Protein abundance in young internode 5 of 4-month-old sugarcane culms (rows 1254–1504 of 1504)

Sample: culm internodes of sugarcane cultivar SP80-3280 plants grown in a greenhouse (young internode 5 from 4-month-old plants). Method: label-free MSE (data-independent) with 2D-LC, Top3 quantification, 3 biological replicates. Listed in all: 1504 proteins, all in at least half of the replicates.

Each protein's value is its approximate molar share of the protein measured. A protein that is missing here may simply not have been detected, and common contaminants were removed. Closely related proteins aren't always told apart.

1254. SCEZHR1048F05 – 3 hydroxyisobutyryl coenzyme a hydrolase | 94 ppm
1255. SCCCRZ1001B11 – gmpp1 orysj ame full probable mannose 1 phosphate guanylyltransferase 1 | 94 ppm
1256. SCSFHR1046B06 – loc732784 precursor | 93 ppm, detected in 2 of 3
1257. SCEZLR1009B09 – actin 1 | 93 ppm, detected in 2 of 3
1258. SCEZLB1007A09 – glycosyl hydrolase family 3 n terminal domain containing expressed | 93 ppm
1259. SCCCHR1004F09 – copper transport protein atox1 like | 93 ppm, detected in 2 of 3
1260. SCEZRT2023B09 – ac018727 1 ubiquinone oxidoreductase subunit | 93 ppm, detected in 2 of 3
1261. SCCCLB1001H09 – methyl binding domain protein mbd111 | 91 ppm
1262. SCACLR1127E10 – nadh ubiquinone oxidoreductase kda subunit | 91 ppm, detected in 2 of 3
1263. SCCCFL1001E01 – loc100283433 precursor | 91 ppm, detected in 2 of 3
1264. SCCCCL4002F06 – tryptophan synthase alpha | 90 ppm, detected in 2 of 3
1265. SCJFRZ2014B10 – charged multivesicular body protein 1b | 90 ppm
1266. SCCCST1002C11 – loc100281207 precursor | 90 ppm, detected in 2 of 3
1267. SCCCLR1024H11 – dormancy auxin associated expressed | 89 ppm
1268. SCSBFL4070D05 – nadh ubiquinone oxidoreductase 39 kda subunit | 89 ppm
1269. SCSFRT2071F01 – hypothetical protein SORBIDRAFT 04g031390 Sorghum bicolor | 89 ppm, detected in 2 of 3
1270. SCVPLB1020F02 – copa3 orysj ame full coatomer subunit alpha 3 ame full alpha coat protein 3 short alpha cop 3 | 89 ppm, detected in 2 of 3
1271. SCJFLR1035C02 – asparagine synthetase | 89 ppm
1272. SCRUSB1064E09 – cysp2 maize ame full cysteine proteinase 2 flags precursor | 89 ppm, detected in 2 of 3
1273. SCEZRZ1012A01 – hypothetical protein SORBIDRAFT 06g013940 Sorghum bicolor | 89 ppm, detected in 2 of 3
1274. SCJFRT2059G11 – histidinol dehydrogenase | 88 ppm, detected in 2 of 3
1275. SCVPCL6046A05 – copg1 orysj ame full coatomer subunit gamma 1 ame full gamma 1 coat protein short gamma 1 cop | 88 ppm, detected in 2 of 3
1276. SCCCLR1076H02 – nadp dependent oxidoreductase p2 | 88 ppm
1277. SCQGLB1038F04 – acetolactate synthase amino acid binding protein | 87 ppm
1278. SCRFLB1054G11 – thioredoxin h type 5 | 87 ppm, detected in 2 of 3
1279. SCCCLR1068E01 – ap 1 complex subunit sigma 2 | 87 ppm, detected in 2 of 3
1280. SCUTFL1058G06 – calcineurin b like protein 6 like | 87 ppm, detected in 2 of 3
1281. SCMCRZ3064B09 – hemoglobin 2 | 87 ppm, detected in 2 of 3
1282. SCCCLR1C05E12 – 60s ribosomal protein l32 | 87 ppm, detected in 2 of 3
1283. SCCCCL4001D12 – cyanate hydratase | 86 ppm, detected in 2 of 3
1284. SCEQRT1024E12 – phenylalanine ammonia lyase | 86 ppm, detected in 2 of 3
1285. SCUTLR2030E07 – rna binding protein | 86 ppm
1286. SCVPFL1139C12 – unknown Zea mays | 85 ppm, detected in 2 of 3
1287. SCJFLR1013A09 – cysteine proteinase 1 precursor | 85 ppm, detected in 2 of 3
1288. SCCCST1002F05 – phenylalanyl trna synthetase alpha chain | 85 ppm, detected in 2 of 3
1289. SCEZAM2032C01 – adhesion regulating molecule conserved region family protein | 85 ppm, detected in 2 of 3
1290. SCSFST3081B11 – malate dehydrogenase | 85 ppm, detected in 2 of 3
1291. SCCCCL3001E12.b – arabinogalactan protein | 84 ppm, detected in 2 of 3
1292. SCJFLR1035D02 – peroxidase 16 precursor | 84 ppm
1293. SCEPAM1020G12 – nadp dependent oxidoreductase p1 | 83 ppm, detected in 2 of 3
1294. SCSBST3096H07 – isoflavone reductase irl | 83 ppm, detected in 2 of 3
1295. SCJFRT1007G04 – glycoside family 28 precursor | 83 ppm
1296. SCVPLR2027A05 – auxin response factor 30 | 83 ppm, detected in 2 of 3
1297. SCRULR1020D09 – phosphoenolpyruvate carboxylase | 83 ppm, detected in 2 of 3
1298. SCJFRZ2033E06 – stomatin like protein 2 | 83 ppm, detected in 2 of 3
1299. SCCCST1007A09 – glucan endo beta glucosidase 7 precursor | 83 ppm
1300. SCVPLR2027A09 – nucleic acid binding protein | 83 ppm, detected in 2 of 3
1301. SCCCCL4017G09 – dynamin homolog | 83 ppm
1302. SCJLRT1014A07 – ac090882 14 dehydratase deaminase | 83 ppm, detected in 2 of 3
1303. SCSGRT2063D10 – silencing gene b101 | 83 ppm, detected in 2 of 3
1304. SCRFLR1012D11 – heat repeat family protein | 83 ppm, detected in 2 of 3
1305. SCCCLR1001C10 – vacuolar sorting protein 4b | 82 ppm
1306. SCCCLR1048C11 – loc100285177 precursor | 82 ppm, detected in 2 of 3
1307. SCEZRZ3015A12 – hypothetical protein SORBIDRAFT 04g027700 Sorghum bicolor | 82 ppm, detected in 2 of 3
1308. SCCCCL4014A08 – geranylgeranyl pyrophosphate synthase 4 | 82 ppm, detected in 2 of 3
1309. SCBFRZ3006H12 – diacylglycerol kinase | 82 ppm, detected in 2 of 3
1310. SCCCLR2C03H01 – vacuolar atp synthase subunit f | 82 ppm, detected in 2 of 3
1311. SCCCRZ2C04H01 – ubiquitin conjugating enzyme spm2 | 82 ppm, detected in 2 of 3
1312. SCRFRT3058D06 – rh52b orysj ame full dead box atp dependent rna helicase 52b ame full 10b | 81 ppm
1313. SCVPLB1017D10 – transcriptional regulator | 81 ppm
1314. SCCCRZ1003F12 – ubiquitin carboxyl terminal hydrolase isozyme l5 like | 81 ppm
1315. SCQGLR1019C05 – sap domain containing expressed | 81 ppm, detected in 2 of 3
1316. SCBFST3133A01.b – peptidase lon | 81 ppm, detected in 2 of 3
1317. SCVPRT2073B10 – glyoxysomal fatty acid beta oxidation multifunctional protein mfp a | 80 ppm
1318. SCACAD1037B06 – aconitate hydratase 3 | 80 ppm, detected in 2 of 3
1319. SCVPRT2080D10 – phosphoenolpyruvate carboxylase | 80 ppm, detected in 2 of 3
1320. SCRUFL1018F04 – uncharacterized hydrolase hi 0588 like | 80 ppm, detected in 2 of 3
1321. SCMCAM2081F02 – actin depolymerizing factor | 80 ppm, detected in 2 of 3
1322. SCEQAM2039A03 – monocopper oxidase like protein sku5 like | 80 ppm, detected in 2 of 3
1323. SCACAD1036F01 – mitochondrial aldehyde dehydrogenase aldh2a | 79 ppm
1324. SCJFRZ2014C08 – splicing factor u2af 65 kda subunit | 79 ppm, detected in 2 of 3
1325. SCBFLR1083F02 – 40s ribosomal protein s9 | 79 ppm
1326. SCEZRZ1013G10 | 79 ppm, detected in 2 of 3
1327. SCEZLB1012H08 – actin like protein 6a | 79 ppm
1328. SCJLRT1019H05 – adp ribosylation factor | 79 ppm, detected in 2 of 3
1329. SCBGLR1027B09 – isco subunit binding protein beta subunit | 78 ppm, detected in 2 of 3
1330. SCEQLR1091F06 – sorbitol dehydrogenase | 78 ppm, detected in 2 of 3
1331. SCJLRT1014B07 – cell division protein ftsz homolog 2 chloroplastic like | 78 ppm, detected in 2 of 3
1332. SCCCRZ1003A11 – glutamine synthetase | 78 ppm, detected in 2 of 3
1333. SCCCST3006H01 – asparate aminotransferase | 78 ppm
1334. SCJLRT1019E04 – early fruit mrna | 78 ppm, detected in 2 of 3
1335. SCEZLB1009B03 – eukaryotic peptide chain release factor gtp binding subunit erf3a like | 78 ppm, detected in 2 of 3
1336. SCJLRZ1024A01 – phosphoenolpyruvate partial | 77 ppm
1337. SCCCLB1004G11 – transcription factor apfi | 76 ppm, detected in 2 of 3
1338. SCQGLR1041H09 – hypothetical protein SORBIDRAFT 01g041750 Sorghum bicolor | 76 ppm
1339. SCJFRZ1006B05 – af467541 1 aldehyde dehydrogenase mis1 | 76 ppm
1340. SCACSB1117F03 – sucrose synthase 2 | 75 ppm, detected in 2 of 3
1341. SCEPRZ1009E12 – Os02g0742700 Oryza sativa Japonica Group | 75 ppm, detected in 2 of 3
1342. SCCCCL3120F12 – rh40 orysj ame full dead box atp dependent rna helicase 40 | 75 ppm
1343. SCUTLR1037C12 – hypothetical protein SORBIDRAFT 02g039760 Sorghum bicolor | 75 ppm, detected in 2 of 3
1344. SCCCCL3080C05.b – aspartyl expressed | 75 ppm, detected in 2 of 3
1345. SCBGLR1120D04 – thioredoxin reductase 2 | 75 ppm
1346. SCCCLR1078H05 – metal dependent hydrolase like protein | 74 ppm, detected in 2 of 3
1347. SCEPRT2043D12 – cytochrome c oxidase subunit vb precursor | 74 ppm
1348. SCBGRT1047D12 – hxk3 orysj ame full hexokinase 3 ame full hexokinase 8 | 74 ppm, detected in 2 of 3
1349. SCCCLR1022C06 – aci reductone dioxygenase like protein | 74 ppm
1350. SCCCCL3003E05.b – protein unq2508 pro5996 | 74 ppm, detected in 2 of 3
1351. SCCCLR1072B10 – 26s proteasome non atpase regulatory subunit 6 | 74 ppm
1352. SCBFAM2023E02 – homoserine kinase | 74 ppm, detected in 2 of 3
1353. SCVPLB1015D09 – vip1 protein | 74 ppm, detected in 2 of 3
1354. SCQGLR1062D09 – methylosome subunit picln like | 73 ppm, detected in 2 of 3
1355. SCEPRZ1008F11 – threonine synthase | 73 ppm, detected in 2 of 3
1356. SCEPRZ3130G10 – ferredoxin nadp oxidoreductase | 73 ppm, detected in 2 of 3
1357. SCCCST1002B09 – kelch repeat containing serine threonine phosphoesterase family expressed | 73 ppm, detected in 2 of 3
1358. SCEQLR1091F08 – vacuolar atp synthase subunit f | 72 ppm, detected in 2 of 3
1359. SCJFRT2055B05 – heat shock protein 90 | 72 ppm, detected in 2 of 3
1360. SCCCLR1075H11 – heat shock protein 82 | 72 ppm, detected in 2 of 3
1361. SCCCLR1C04E07 – calcium dependent protein kinase | 72 ppm, detected in 2 of 3
1362. SCVPRT2081G11 – phytochrome c | 72 ppm, detected in 2 of 3
1363. SCRFLB1056H05 – tyrosyl trna synthetase | 71 ppm, detected in 2 of 3
1364. SCJFLR1074E06 – hypothetical protein SORBIDRAFT 07g024400 Sorghum bicolor | 71 ppm, detected in 2 of 3
1365. SCJFRZ2010D09 – ras related protein rhn1 | 71 ppm, detected in 2 of 3
1366. SCQGRT1040D06 – acetyl synthetase | 71 ppm, detected in 2 of 3
1367. SCRFLR2021D01 – density regulated protein | 71 ppm, detected in 2 of 3
1368. SCCCLR2004H07 – uncharacterized protein LOC100383393 Zea mays | 71 ppm, detected in 2 of 3
1369. SCRFLR2034H11 – heterogeneous nuclear ribonucleoprotein a3 homolog 2 like isoform 1 | 71 ppm, detected in 2 of 3
1370. SCCCLR1C05H10 – retrotransposon protein sine subclass | 70 ppm, detected in 2 of 3
1371. SCJFLR1073E04 – strictosidine synthase precursor | 70 ppm, detected in 2 of 3
1372. SCEQRT1033F03 – 26s proteasome non atpase regulatory subunit 6 | 70 ppm, detected in 2 of 3
1373. SCVPRT2076A04 – ac093180 11 abc transporter | 70 ppm, detected in 2 of 3
1374. SCEQRT2090H11 – transducin wd 40 repeat | 69 ppm, detected in 2 of 3
1375. SCCCCL3120D03 – gst6 protein | 69 ppm, detected in 2 of 3
1376. SCCCCL7C03C05 – af467541 1 aldehyde dehydrogenase mis1 | 69 ppm, detected in 2 of 3
1377. SCVPLB1020G05 – loc100282597 precursor | 69 ppm, detected in 2 of 3
1378. SCCCLR2001B06 – serine threonine protein phosphatase expressed | 69 ppm, detected in 2 of 3
1379. SCCCRZ2001F09 – t complex protein 1 subunit epsilon | 69 ppm, detected in 2 of 3
1380. SCJLAM1061C04 – diaminopimelate decarboxylase | 69 ppm
1381. SCEPLR1051B04 – fasciclin like arabinogalactan protein | 68 ppm, detected in 2 of 3
1382. SCVPLB1016G02 – 24 methylenesterol c methyltransferase 2 | 68 ppm, detected in 2 of 3
1383. SCEZAM1080A09 – atp dependent protease | 68 ppm, detected in 2 of 3
1384. SCCCLR1C03B10 – Os01g0663800 Oryza sativa Japonica Group | 67 ppm, detected in 2 of 3
1385. SCCCLR1066G10 – syntaxin 132 | 67 ppm, detected in 2 of 3
1386. SCBFAD1046B06 – pyruvate kinase isozyme chloroplast precursor | 66 ppm, detected in 2 of 3
1387. SCEQRT2094H09 – receptor mediated endocytosis 1 isoform i | 66 ppm
1388. SCAGFL1094D05 – aldose 1 epimerase | 65 ppm, detected in 2 of 3
1389. SCVPCL6041A03 – cysteinyl trna expressed | 65 ppm
1390. SCQSRT2035E03 – nadh ubiquinone oxidoreductase 23 kda subunit | 65 ppm, detected in 2 of 3
1391. SCCCRZ1C01A09 – proteasome regulatory non atpase subunit | 65 ppm, detected in 2 of 3
1392. SCCCLR1C02F08 – replication protein a2 | 64 ppm, detected in 2 of 3
1393. SCAGLR1043F02 – 70kda heat shock protein | 64 ppm
1394. SCVPFL3040G12 – transposon protein | 64 ppm, detected in 2 of 3
1395. SCAGRT2042G05 – npl4 family protein | 63 ppm, detected in 2 of 3
1396. SCACLR2007D12 – proteasome subunit beta type 1 | 63 ppm
1397. SCCCLR1069D03 – uncharacterized protein LOC100278826 Zea mays | 63 ppm, detected in 2 of 3
1398. SCEPCL6019E04 – nadp dependent malic enzyme | 63 ppm, detected in 2 of 3
1399. SCEZRZ1016F10 – aldose reductase | 63 ppm, detected in 2 of 3
1400. SCEZFL5092E05 – protein lap1 | 63 ppm, detected in 2 of 3
1401. SCCCLR2C01D05 – 60s ribosomal protein l26 1 | 62 ppm, detected in 2 of 3
1402. SCCCCL2001D08.b – hypothetical protein SORBIDRAFT 04g006490 Sorghum bicolor | 62 ppm, detected in 2 of 3
1403. SCMCST1055F02 – lysyl trna synthetase | 61 ppm, detected in 2 of 3
1404. SCQGRT1043B02 – udp n acetylglucosamine pyrophosphorylase | 61 ppm, detected in 2 of 3
1405. SCBFLR1026B07 – nucleolar protein nop56 | 61 ppm, detected in 2 of 3
1406. SCCCRZ1001G12 – eukaryotic translation initiation factor 2 beta subunit | 60 ppm
1407. SCCCCL4007E05 – diphosphate fructose 6 phosphate 1 phosphotransferase | 60 ppm, detected in 2 of 3
1408. SCACCL6007B03 – eukaryotic translation initiation factor 4b | 60 ppm, detected in 2 of 3
1409. SCCCRZ1C01B05 – asparagine synthetase | 60 ppm, detected in 2 of 3
1410. SCRUFL1115G12 – transposon protein | 60 ppm, detected in 2 of 3
1411. SCJLRT2049E06 – elongation factor mitochondrial | 59 ppm, detected in 2 of 3
1412. SCVPLB1016A09 – dihydrodipicolinate synthase 2 | 59 ppm, detected in 2 of 3
1413. SCBFRT1064B08 – plasma membrane h atpase | 59 ppm, detected in 2 of 3
1414. SCSGST3120A04 – serine threonine protein kinase 16 | 59 ppm, detected in 2 of 3
1415. SCEZLR1052G11 – ubiquitin activating enzyme | 58 ppm, detected in 2 of 3
1416. SCJFRZ1006A03 – peroxisome biogenesis protein 22 like | 58 ppm, detected in 2 of 3
1417. SCCCLR1024H09 – enoyl acp reductase | 58 ppm, detected in 2 of 3
1418. SCQSLR1018E09 – nucleosome chromatin assembly factor group a | 58 ppm
1419. SCCCRZ2C04F05 – mpk17 1 mapk | 57 ppm, detected in 2 of 3
1420. SCQGFL4071E04 – glutamine synthetase | 57 ppm, detected in 2 of 3
1421. SCAGLR1021B10 – phosphoribosylanthranilate transferase | 57 ppm, detected in 2 of 3
1422. SCCCLB1C04H09 – hypothetical protein SORBIDRAFT 01g001110 Sorghum bicolor | 56 ppm, detected in 2 of 3
1423. SCCCRZ2002G09 – lipid binding protein | 56 ppm, detected in 2 of 3
1424. SCEQLB1065H03 – pp2ac 5 phosphatase 2a isoform 5 belonging to family 2 | 55 ppm, detected in 2 of 3
1425. SCVPAM1057B08 – nodulin like protein 5ng4 | 54 ppm, detected in 2 of 3
1426. SCCCRZ2C04F01 – hypothetical protein SORBIDRAFT 08g017250 Sorghum bicolor | 54 ppm, detected in 2 of 3
1427. SCSGLR1025E01 – dopa dioxygenase extradiol | 54 ppm, detected in 2 of 3
1428. SCQSLB1049H04 – heat shock protein 83 like isoform 1 | 54 ppm, detected in 2 of 3
1429. SCQSST1036B01 – adenylyl sulfate kinase | 54 ppm
1430. SCCCLR2001C05 – stem specific protein tsjt1 | 53 ppm, detected in 2 of 3
1431. SCBGSB1025F02 – hydrolyzing o glycosyl compounds precursor | 53 ppm, detected in 2 of 3
1432. SCEZAM2035F05 – dna directed rna polymerases and iii kda polypeptide | 53 ppm, detected in 2 of 3
1433. SCEPLR1051D05 | 51 ppm, detected in 2 of 3
1434. SCAGLR1043B01 – glutamyl trna amidotransferase subunit a like | 51 ppm, detected in 2 of 3
1435. SCVPLR2012C11 – mfp1 attachment factor 1 | 51 ppm, detected in 2 of 3
1436. SCEPLR1051D02 – prefoldin subunit 1 | 51 ppm, detected in 2 of 3
1437. SCQGLB1039D07 – 2 isopropylmalate synthase b | 51 ppm, detected in 2 of 3
1438. SCCCCL4006H08 – alcohol dehydrogenase 2 | 51 ppm
1439. SCEQRT1029F09 – glutamate decarboxylase | 50 ppm, detected in 2 of 3
1440. SCVPRZ3028F05 – cytokinin o glucosyltransferase 3 | 50 ppm, detected in 2 of 3
1441. SCJFRZ1007B02 – receptor protein kinase perk1 | 49 ppm, detected in 2 of 3
1442. SCBFLR1083H11 – rae1 like protein | 49 ppm, detected in 2 of 3
1443. SCVPRZ2037F03 – heterogeneous nuclear ribonucleoprotein 27c | 49 ppm, detected in 2 of 3
1444. SCCCCL4017A07 – polyadenylate binding protein 2 | 48 ppm, detected in 2 of 3
1445. SCCCLR1068B08 – fiber protein fb19 | 48 ppm, detected in 2 of 3
1446. SCEPRT2048D06 – pyrophosphate dependent fructose 6 phosphate 1 phosphotransferase alpha subunit short partial | 48 ppm
1447. SCACLR1129A11 – photosystem i reaction center subunit n | 47 ppm, detected in 2 of 3
1448. SCJFRT1012F01 – protein l isoaspartate o methyltransferase like isoform 1 | 46 ppm, detected in 2 of 3
1449. SCJFRZ2011G10 – ubiquitin conjugating enzyme e2 expressed | 45 ppm, detected in 2 of 3
1450. SCEQRT2025G02 – grx s12 glutaredoxin subgroup i | 45 ppm, detected in 2 of 3
1451. SCSFFL4085A10.b – lecithin cholesterol acyltransferase like 1 like | 45 ppm, detected in 2 of 3
1452. SCACLR2007B12 – chloroplastic quinone oxidoreductase | 45 ppm, detected in 2 of 3
1453. SCBFRT1064B11 – uncharacterized protein LOC100278586 Zea mays | 45 ppm, detected in 2 of 3
1454. SCCCLR1065F08 – phosphoserine phosphatase | 44 ppm, detected in 2 of 3
1455. SCVPAM2064B04 – protein kinase | 44 ppm, detected in 2 of 3
1456. SCJFLR1013A11 – dirigent like protein pdir9 precursor | 44 ppm, detected in 2 of 3
1457. SCPIRT3022G07 – glycosyl hydrolase family 1 expressed | 44 ppm, detected in 2 of 3
1458. SCSGFL5C08D09 – ac091238 14 cytosolic trna ala synthetase | 43 ppm, detected in 2 of 3
1459. SCJFST1010G02 – capp1 sachy ame full phosphoenolpyruvate housekeeping isozyme short pepc short pepcase | 43 ppm
1460. SCCCLR1067G06 – translocon tic40 | 43 ppm, detected in 2 of 3
1461. SCEQRT1031A11 – 27k vesicle associated membrane protein associated | 43 ppm, detected in 2 of 3
1462. SCJLST1024H11 – subtilisin like protein | 42 ppm, detected in 2 of 3
1463. SCEZRZ1012G04 – serine carboxypeptidase precursor | 42 ppm, detected in 2 of 3
1464. SCMCFL5024A11 – hypothetical protein SORBIDRAFT 01g028010 Sorghum bicolor | 41 ppm, detected in 2 of 3
1465. SCUTLR2015C11 – hypothetical protein SORBIDRAFT 04g005920 Sorghum bicolor | 40 ppm, detected in 2 of 3
1466. SCQGLR2032D01 – aminoacylase 1 precursor | 40 ppm, detected in 2 of 3
1467. SCQGRT3045B08 – unknown Zea mays | 39 ppm, detected in 2 of 3
1468. SCQGAM1045C11 – 60s ribosomal protein l22 2 | 39 ppm, detected in 2 of 3
1469. SCJLRZ1020E10 – dynamin homolog | 37 ppm, detected in 2 of 3
1470. SCJFHR1033B10 – cellular retinaldehyde binding triple function | 37 ppm, detected in 2 of 3
1471. SCBGLR1099H11 – mta sah nucleosidase | 37 ppm, detected in 2 of 3
1472. SCEZAM2035A06 – gtp binding protein | 36 ppm
1473. SCJLRT2049G08 – copa3 orysj ame full coatomer subunit alpha 3 ame full alpha coat protein 3 short alpha cop 3 | 35 ppm, detected in 2 of 3
1474. SCEQRT1026A03 – hypothetical protein SORBIDRAFT 01g028410 Sorghum bicolor | 35 ppm, detected in 2 of 3
1475. SCBGLR1115A11 – unknown Zea mays | 35 ppm, detected in 2 of 3
1476. SCRUHR1077H01 – like protein | 35 ppm, detected in 2 of 3
1477. SCEPLB1042D04 – vacuolar atp synthase subunit e | 34 ppm, detected in 2 of 3
1478. SCJLFL3019C04 – pmm orysj ame full phosphomannomutase short | 34 ppm, detected in 2 of 3
1479. SCEZRZ1014B04 – af083256 1small gtp binding protein rab2 | 34 ppm, detected in 2 of 3
1480. SCBGST3104A04 – membrane steroid binding protein 2 like | 31 ppm, detected in 2 of 3
1481. SCEQRT2094D05 – uncharacterized protein LOC100382733 Zea mays | 31 ppm, detected in 2 of 3
1482. SCSBRZ3120E12 – brassinosteroid biosynthesis like protein | 31 ppm, detected in 2 of 3
1483. SCJLST1025D02 – cytosolic phosphoglycerate kinase 1 | 30 ppm, detected in 2 of 3
1484. SCEPRZ1011G05 – aspr2 protein | 29 ppm
1485. SCCCLR1072C05 – protein kinase 1 | 29 ppm, detected in 2 of 3
1486. SCEPAM2011B12 – hypothetical protein SORBIDRAFT 02g039760 Sorghum bicolor | 29 ppm, detected in 2 of 3
1487. SCCCCL4010H08 – atp adp carrier protein | 28 ppm, detected in 2 of 3
1488. SCEZRZ1017B08 – gblpa orysj ame full guanine nucleotide binding protein subunit beta like protein a short gpb lr am | 27 ppm, detected in 2 of 3
1489. SCJLRZ1027D04 – stem specific protein tsjt1 | 26 ppm, detected in 2 of 3
1490. SCMCST1051A03 – hypothetical protein SORBIDRAFT 06g028450 Sorghum bicolor | 26 ppm, detected in 2 of 3
1491. SCCCLR1C02F11 – pyruvate kinase isozyme chloroplastic like | 25 ppm, detected in 2 of 3
1492. SCSBFL1042G04 – phosphoenolpyruvate partial | 25 ppm, detected in 2 of 3
1493. SCCCLR1065A09 – transposon protein | 24 ppm, detected in 2 of 3
1494. SCEPRT2047G02 – vhs domain containing expressed | 23 ppm, detected in 2 of 3
1495. SCJFRT1059E08 – pto kinase interactor 1 | 23 ppm, detected in 2 of 3
1496. SCSBST3097D10 – hypothetical protein SORBIDRAFT 04g026090 Sorghum bicolor | 23 ppm, detected in 2 of 3
1497. SCAGFL3025H03 – betaine aldehyde dehydrogenase | 22 ppm, detected in 2 of 3
1498. SCJLRT2051F02 – utp glucose 1 phosphate uridylyltransferase like | 20 ppm, detected in 2 of 3
1499. SCCCLR1078D01 – phospho 2 dehydro 3 deoxyheptonate aldolase 2 | 20 ppm, detected in 2 of 3
1500. SCRLAM1014C12 – 40s ribosomal protein s3a | 18 ppm, detected in 2 of 3
1501. SCMCRT2087D10 – 2 isopropylmalate synthase b | 16 ppm, detected in 2 of 3
1502. SCJFST1011E01 – hypothetical protein SORBIDRAFT 08g008360 Sorghum bicolor | 16 ppm, detected in 2 of 3
1503. SCCCCL4005E10 – protein phosphatase | 16 ppm, detected in 2 of 3
1504. SCACSB1117F02 – glutamate decarboxylase | 13 ppm, detected in 2 of 3